Drosophila melanogaster Dmel\CG1890 – Tubulin-specific chaperone A [Q9V9U7]

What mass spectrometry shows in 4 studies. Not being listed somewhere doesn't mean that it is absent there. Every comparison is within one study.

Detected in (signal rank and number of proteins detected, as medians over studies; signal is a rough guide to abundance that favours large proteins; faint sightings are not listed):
• head [rank 3400 of 5500 (2 studies, 2200 to 4500)]

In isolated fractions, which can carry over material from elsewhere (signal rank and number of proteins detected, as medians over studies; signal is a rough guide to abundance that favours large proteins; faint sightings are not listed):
• L2-4 cells, cytoplasm [rank 320 of 3300 (1 study)]
• L2-4 cells, membranes [rank 540 of 3900 (1 study)]
• L2-4 cells, soluble nuclear extract [rank 880 of 3800 (1 study)]

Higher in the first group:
• salm knockdown vs wild type, in indirect flight muscles of adult Drosophila melanogaster: 2.7x (n=2)

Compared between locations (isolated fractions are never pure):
• jump muscle vs flight muscle, in Drosophila melanogaster: 2x higher (n=2)